Title: Polar metabolite changes with Th17 polarization in wild-type mouse CD4+ T cells

Naive CD4+ T cells from wild-type C57BL/6 mice were activated for three days with anti-CD3 and anti-CD28 either with IL-6 plus TGF-β1, which induces Th17 differentiation, or without added cytokines (Th0). Polar extracts were profiled by HILIC positive-mode mass spectrometry.

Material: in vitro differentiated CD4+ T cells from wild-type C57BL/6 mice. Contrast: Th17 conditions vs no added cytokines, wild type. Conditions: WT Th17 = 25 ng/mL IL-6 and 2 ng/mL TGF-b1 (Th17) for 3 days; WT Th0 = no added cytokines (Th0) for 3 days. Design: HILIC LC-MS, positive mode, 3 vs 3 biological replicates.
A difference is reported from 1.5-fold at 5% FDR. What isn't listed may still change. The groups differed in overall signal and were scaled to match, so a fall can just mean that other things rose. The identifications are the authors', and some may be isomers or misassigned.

Of 269 compounds tested, 33 were higher and 64 lower in “WT Th17” than in “WT Th0”.

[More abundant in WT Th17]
Inosine: 110-fold, 3/3 agree; Guanosine: 65-fold, 3/3 agree; GlcCer 18:2;O2/22:0: 15-fold, 3/3 agree; Adenosine: 13-fold, 3/3 agree; 13-cis-Retinoic acid: 6.5-fold, 3/3 agree; Cytidine: 4.6-fold, 3/3 agree; PE 35:2: 4.1-fold, 3/3 agree; GlcCer 18:1;O2/23:0: 3.9-fold, 3/3 agree; N-Acetylputrescine: 3.7-fold, 3/3 agree; Guanidoacetic acid: 3.7-fold, 3/3 agree; Creatine: 3.3-fold, 3/3 agree; GABA: 3.2-fold, 3/3 agree; Carnitine: 3.1-fold, 3/3 agree; CAR 2:0: 2.7-fold, 3/3 agree; GlcCer 18:1;O2/18:0: 2.7-fold, 3/3 agree.
CAR 3:0: 2.7-fold, 3/3 agree; GlcCer 18:1;O2/20:0: 2.7-fold, 3/3 agree; CAR 4:0;OH: 2.6-fold, 3/3 agree; CAR 7:1: 2.4-fold, 3/3 agree; PC P-32:1 or PC O-32:2: 2.3-fold, 3/3 agree; PE 37:4: 2.2-fold, 3/3 agree; 3-Dehydroxycarnitine: 2.2-fold, 3/3 agree; 3-Guanidinopropanoic acid: 2.1-fold, 3/3 agree; PE P-39:4 or PE O-39:5: 2.1-fold, 3/3 agree; PE P-34:2 or PE O-34:3: 2.1-fold, 3/3 agree; PC P-34:2 or PC O-34:3: 2-fold, 3/3 agree; Acetylcholine: 1.9-fold, 3/3 agree; Putrescine: 1.9-fold, 3/3 agree; Taurine: 1.9-fold, 3/3 agree; Betaine: 1.8-fold, 3/3 agree.
PE P-36:2 or PE O-36:3: 1.8-fold, 3/3 agree; Hypotaurine: 1.8-fold, 3/3 agree; Spermidine: 1.8-fold, 3/3 agree.

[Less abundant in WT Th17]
Biopterin: 69-fold, 3/3 agree; Citrulline: 11-fold, 3/3 agree; Glutamine: 7.1-fold, 3/3 agree; LPC O-18:0: 4.7-fold, 3/3 agree; DG 36:4: 4.5-fold, 3/3 agree; Pterin: 4.4-fold, 3/3 agree; SM 18:1;O2/22:0: 3.6-fold, 3/3 agree; Ile-Ile: 3.4-fold, 3/3 agree; DG 36:3: 3.2-fold, 3/3 agree; SM 18:1;O2/20:0: 3.2-fold, 3/3 agree; DG 36:2: 3.1-fold, 3/3 agree; DG 38:5: 2.9-fold, 3/3 agree; LPE 18:0: 2.9-fold, 3/3 agree; SM 18:1;O2/17:0: 2.8-fold, 3/3 agree.
LPC 20:0: 2.8-fold, 3/3 agree; 5-Methylcytidine: 2.7-fold, 3/3 agree; SM 18:1;O2/18:0: 2.7-fold, 3/3 agree; SM 18:1;O2/18:3: 2.6-fold, 3/3 agree; Cer 18:1;O2/22:0: 2.6-fold, 3/3 agree; Deoxycytidine: 2.6-fold, 3/3 agree; 1-Methylguanosine: 2.5-fold, 3/3 agree; N-Acetylgalactosamine: 2.5-fold, 3/3 agree; LPC 20:4: 2.4-fold, 3/3 agree; 1-Methyladenosine: 2.3-fold, 3/3 agree; Argininosuccinic acid: 2.3-fold, 3/3 agree; LPC 24:0: 2.3-fold, 3/3 agree; LPC 17:0: 2.3-fold, 3/3 agree; LPC 22:6: 2.3-fold, 3/3 agree.
LPE P-18:0 or LPE O-18:1: 2.2-fold, 3/3 agree; Tyrosine: 2.1-fold, 3/3 agree; LPC 18:0: 2.1-fold, 3/3 agree; Cer 18:1;O2/17:0: 2.1-fold, 3/3 agree; PC P-36:0 or PC O-36:1: 2.1-fold, 3/3 agree; S-Adenosylmethionine: 2.1-fold, 3/3 agree; Cer 18:1;O2/24:0: 2-fold, 3/3 agree; Cystine: 2-fold, 3/3 agree; SM 18:1;O2/16:0: 2-fold, 3/3 agree; Cer 18:1;O2/18:0: 2-fold, 3/3 agree; N1-Acetylspermidine: 1.9-fold, 3/3 agree; Thiamine: 1.9-fold, 3/3 agree; LPC 18:2: 1.9-fold, 3/3 agree; LPC 14:0: 1.9-fold, 3/3 agree.
PC P-38:2 or PC O-38:3: 1.9-fold, 3/3 agree; Tyr-Lys: 1.9-fold, 3/3 agree; 7alpha-Hydroxy-4-cholesten-3-one: 1.9-fold, 3/3 agree; N6,N6-Dimethyllysine: 1.8-fold, 3/3 agree; LPC 16:0: 1.8-fold, 3/3 agree; N6-Methyllysine: 1.8-fold, 3/3 agree; S-Adenosylhomocysteine: 1.8-fold, 3/3 agree; LPC O-16:0: 1.8-fold, 3/3 agree; Cer 18:1;O2/20:0: 1.8-fold, 3/3 agree; LPE 16:0: 1.8-fold, 3/3 agree; PC 28:0: 1.8-fold, 3/3 agree; Tryptophan: 1.7-fold, 3/3 agree; SM 18:1;O2/18:1: 1.7-fold, 3/3 agree; Phenylalanine: 1.7-fold, 3/3 agree.
Cer 18:1;O2/23:0: 1.7-fold, 3/3 agree; Homoarginine: 1.7-fold, 3/3 agree; SDMA: 1.6-fold, 3/3 agree; Proline: 1.6-fold, 3/3 agree; LPC 22:5: 1.6-fold, 3/3 agree; Arginine: 1.6-fold, 3/3 agree; LPC 18:1: 1.6-fold, 3/3 agree; 1-Methylguanine: 1.5-fold, 3/3 agree.

Inosine, guanosine and adenosine rise steeply under Th17 conditions, consistent with TGF-β-driven induction of the ecto-5'-nucleotidase CD73 that converts AMP to adenosine in T cells; carnitine and short-chain acylcarnitines also rise. Biopterin, citrulline and glutamine fall sharply, as do very-long-chain sphingomyelins and ceramides. Ankrd55-deficient cells show the same pattern on polarization.